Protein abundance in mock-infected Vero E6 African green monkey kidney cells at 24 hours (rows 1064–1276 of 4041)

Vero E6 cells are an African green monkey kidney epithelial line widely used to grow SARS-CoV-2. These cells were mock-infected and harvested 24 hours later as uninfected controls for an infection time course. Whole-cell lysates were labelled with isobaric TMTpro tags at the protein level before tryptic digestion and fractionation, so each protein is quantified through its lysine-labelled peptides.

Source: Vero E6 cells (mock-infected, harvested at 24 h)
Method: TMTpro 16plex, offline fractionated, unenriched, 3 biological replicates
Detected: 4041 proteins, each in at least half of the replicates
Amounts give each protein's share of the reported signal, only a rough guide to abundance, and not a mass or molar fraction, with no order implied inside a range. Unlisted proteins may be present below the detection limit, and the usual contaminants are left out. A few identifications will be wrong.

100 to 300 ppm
A0A0D9QZK8, K Homology domain-containing protein
A0A0D9R541, LAM_G_DOMAIN domain-containing protein
A0A0D9RGJ9, PX domain-containing protein
A0A0D9RQG6, Argininosuccinate synthase
A0A0D9RVW4, 40S ribosomal protein S12
A0A0D9RXH8, ATPase dynein-related AAA domain-containing protein
A0A0D9S5T5, Myosin_tail_1 domain-containing protein
A0A0D9S7X1, Histone deacetylase 1
A0A0D9S815, J domain-containing protein
A0A0D9SBD4, D-dopachrome decarboxylase
AASDHPPT, Aminoadipate-semialdehyde dehydrogenase-phosphopantetheinyl transferase
ABCC3, ATP binding cassette subfamily C member 3
ACTN1, Actinin alpha 1
ADH5, S-(hydroxymethyl)glutathione dehydrogenase
AK1, Adenylate kinase isoenzyme 1
ALDH18A1, Aldehyde dehydrogenase 18 family member A1
AMOTL2, Angiomotin like 2
ANK2, Ankyrin 2
ANO6, Anoctamin
AP1G1, AP-1 complex subunit gamma
ARFGEF2, ADP ribosylation factor guanine nucleotide exchange factor 2
ARHGEF1, Rho guanine nucleotide exchange factor 1
ARHGEF11, Rho guanine nucleotide exchange factor 11
ATAD2, ATPase family AAA domain containing 2
ATM, Serine-protein kinase ATM
ATP6V1B2, Vacuolar proton pump subunit B
ATXN2, Ataxin 2
BCAS2, BCAS2 pre-mRNA processing factor
BRD4, Bromodomain containing 4
BUD31, BUD31 homolog
BYSL, Bystin like
C11orf54, Chromosome 11 open reading frame 54
C9orf78, Chromosome 9 open reading frame 78
CAPN1, Calpain 1
CBX1, Chromobox 1
CD63, Tetraspanin
CDH2, Cadherin 2
CHD3, Chromodomain helicase DNA binding protein 3
CHD4, Chromodomain-helicase-DNA-binding protein 4
CHMP1A, Charged multivesicular body protein 1A
CHMP5, Charged multivesicular body protein 5
CLTCL1, Clathrin heavy chain
CNPY3, Canopy FGF signaling regulator 3
COPS3, COP9 signalosome subunit 3
COPS4, COP9 signalosome subunit 4
CRYBG1, Crystallin beta-gamma domain containing 1
CSK, Tyrosine-protein kinase
CSNK2B, Casein kinase II subunit beta
CTPS2, CTP synthase
CUL5, Cullin 5
CUTC, CutC copper transporter
DCAF1, DDB1 and CUL4 associated factor 1
DCAF13, DDB1 and CUL4 associated factor 13
DDB1, Damage specific DNA binding protein 1
DHX16, DEAH-box helicase 16
DIAPH1, Diaphanous related formin 1
DNAJC11, DnaJ heat shock protein family (Hsp40) member C11
DNPEP, Aspartyl aminopeptidase
DPF2, Double PHD fingers 2
DPP3, Dipeptidyl peptidase 3
DPYSL4, Dihydropyrimidinase like 4
DRG2, Developmentally regulated GTP binding protein 2
DTX3L, Deltex E3 ubiquitin ligase 3L
DUS3L, tRNA-dihydrouridine(47) synthase
EIF3B, Eukaryotic translation initiation factor 3 subunit B
EIF3I, Eukaryotic translation initiation factor 3 subunit I
ENY2, Transcription and mRNA export factor ENY2
ERCC2, ERCC excision repair 2, TFIIH core complex helicase subunit
FAM136A, Family with sequence similarity 136 member A
FAM234A, Family with sequence similarity 234 member A
FARSB, Phenylalanyl-tRNA synthetase subunit beta
FAT1, FAT atypical cadherin 1
FHOD1, Formin homology 2 domain containing 1
FKBP15, Peptidylprolyl isomerase
FLRT3, Fibronectin leucine rich transmembrane protein 3
FNBP4, Formin binding protein 4
FUBP3, Far upstream element binding protein 3
FXR1, FMR1 autosomal homolog 1
FYCO1, FYVE and coiled-coil domain containing 1
GALE, UDP-glucose 4-epimerase
GALK2, Galactokinase 2
GCDH, Glutaryl-CoA dehydrogenase
GCLC, Glutamate-cysteine ligase catalytic subunit
GNB1, G protein subunit beta 1
GPHN, Molybdopterin molybdenumtransferase
GTPBP10, GTP binding protein 10
HCFC1, Host cell factor C1
HDGFL2, HDGF like 2
HM13, Histocompatibility minor 13
HMG20A, High mobility group 20A
HMOX1, Heme oxygenase 1
HNRNPL, Heterogeneous nuclear ribonucleoprotein L
HOOK3, Hook microtubule tethering protein 3
HSDL2, Hydroxysteroid dehydrogenase like 2
HSPA4L, Heat shock protein family A (Hsp70) member 4 like
IKBIP, IKBKB interacting protein
INPPL1, Inositol polyphosphate phosphatase like 1
ISY1, Pre-mRNA-splicing factor ISY1 homolog
ITGA2, Integrin subunit alpha 2
KIF1B, Kinesin family member 1B
KIF21A, Kinesin family member 21A
KRI1, KRI1 homolog
KRR1, KRR1 small subunit processome component
LANCL2, LanC like 2
LARP1B, La ribonucleoprotein domain family member 1B
LMF2, Lipase maturation factor
LSS, Terpene cyclase/mutase family member
MAD1L1, Mitotic arrest deficient 1 like 1
MANBA, Mannosidase beta
MAP1S, Microtubule associated protein 1S
MAP2K2, Mitogen-activated protein kinase kinase 2
MAP7D1, MAP7 domain containing 1
MAPK9, Mitogen-activated protein kinase
MAPRE1, Microtubule associated protein RP/EB family member 1
MAX, MYC associated factor X
MCM7, DNA replication licensing factor MCM7
MED16, Mediator of RNA polymerase II transcription subunit 16
MICAL1, Microtubule associated monooxygenase, calponin and LIM domain containing 1
MICALL2, MICAL like 2
MINK1, Misshapen like kinase 1
MINPP1, Multiple inositol-polyphosphate phosphatase 1
MOGS, Mannosyl-oligosaccharide glucosidase
MRPL2, Mitochondrial ribosomal protein L2
NAGK, N-acetylglucosamine kinase
NCOA5, Nuclear receptor coactivator 5
NDUFA6, NADH dehydrogenase [ubiquinone] 1 alpha subcomplex subunit 6
NIFK, Nucleolar protein interacting with the FHA domain of MKI67
NIPSNAP1, Nipsnap homolog 1
NNT, Nicotinamide nucleotide transhydrogenase
NOL12, Nucleolar protein 12
NUP153, Nucleoporin 153
NUP214, Nucleoporin 214
OSBPL11, Oxysterol-binding protein
P4HA2, Prolyl 4-hydroxylase subunit alpha 2
PAFAH1B1, Platelet activating factor acetylhydrolase 1b regulatory subunit 1
PCMT1, Protein-L-isoaspartate O-methyltransferase
PCYT2, Phosphate cytidylyltransferase 2, ethanolamine
PDE1C, Phosphodiesterase
PDLIM7, PDZ and LIM domain 7
PDS5A, PDS5 cohesin associated factor A
PFKM, ATP-dependent 6-phosphofructokinase
PHF5A, PHD finger protein 5A
PI4K2A, Phosphatidylinositol 4-kinase type 2 alpha
PKN1, Protein kinase N1
PKP2, Plakophilin 2
PLS3, Plastin 3
PLXNB2, Plexin B2
POGLUT3, Protein O-glucosyltransferase 3
POLRMT, DNA-directed RNA polymerase
PPP1R14B, Protein phosphatase 1 regulatory inhibitor subunit 14B
PPP2R5E, Serine/threonine-protein phosphatase 2A 56 kDa regulatory subunit
PRKAR2A, Protein kinase cAMP-dependent type II regulatory subunit alpha
PRPF4, Pre-mRNA processing factor 4
PRPF40A, Pre-mRNA processing factor 40 homolog A
PSMB7, Proteasome subunit beta
PSMD3, Proteasome 26S subunit, non-ATPase 3
PSMD9, PDZ domain-containing protein
PTCD1, PPR_long domain-containing protein
PTEN, Phosphatidylinositol 3,4,5-trisphosphate 3-phosphatase and dual-specificity protein phosphatase PTEN
PTPN14, Tyrosine-protein phosphatase non-receptor type
PUM3, Pumilio RNA binding family member 3
RAB3GAP1, RAB3 GTPase activating protein catalytic subunit 1
RAB5B, RAB5B, member RAS oncogene family
RABL3, RAB, member of RAS oncogene family like 3
RBFOX1, RNA binding protein fox-1 homolog 1
RBM17, RNA binding motif protein 17
RBM6, RNA binding motif protein 6
RBPMS, RNA binding protein, mRNA processing factor
REPS1, RALBP1 associated Eps domain containing 1
RIF1, Replication timing regulatory factor 1
RNF214, Ring finger protein 214
ROCK1, Rho-associated protein kinase
SBF1, SET binding factor 1
SCAF11, SR-related CTD associated factor 11
SCRN3, Secernin 3
SF1, Splicing factor 1
SLC25A12, Solute carrier family 25 member 12
SND1, Staphylococcal nuclease domain-containing protein
SNRPB2, Small nuclear ribonucleoprotein polypeptide B2
SNX4, Sorting nexin 4
SPTLC1, Serine palmitoyltransferase long chain base subunit 1
SRI, Sorcin
SRPRA, SRP receptor subunit alpha
STAT3, Signal transducer and activator of transcription
SUGP2, SURP and G-patch domain containing 2
SUN1, Sad1 and UNC84 domain containing 1
SUN2, Sad1 and UNC84 domain containing 2
TEFM, Transcription elongation factor, mitochondrial
TFB1M, rRNA adenine N(6)-methyltransferase
TIMMDC1, Translocase of inner mitochondrial membrane domain containing 1
TMED10, Transmembrane p24 trafficking protein 10
TNPO1, Transportin 1
TOMM70, Translocase of outer mitochondrial membrane 70
TP53RK, TP53 regulating kinase
TRA2A, Transformer 2 alpha homolog
TRIM56, Tripartite motif containing 56
TRMT6, tRNA (adenine(58)-N(1))-methyltransferase non-catalytic subunit TRM6
TSSC4, Tumor suppressing subtransferable candidate 4
TTC9C, Tetratricopeptide repeat domain 9C
TUBGCP3, Gamma-tubulin complex component
TWF1, Twinfilin actin binding protein 1
TXNRD1, Thioredoxin reductase 1
UBR4, Ubiquitin protein ligase E3 component n-recognin 4
UCHL1, Ubiquitin carboxyl-terminal hydrolase
UHRF1, Ubiquitin like with PHD and ring finger domains 1
UNC45A, Unc-45 myosin chaperone A
USP7, Ubiquitin specific peptidase 7
VAC14, VAC14 component of PIKFYVE complex
WAPL, WAPL cohesin release factor
XAB2, XPA binding protein 2
ZC3H18, Zinc finger CCCH-type containing 18
ZMPSTE24, CAAX prenyl protease
ZPR1, ZPR1 zinc finger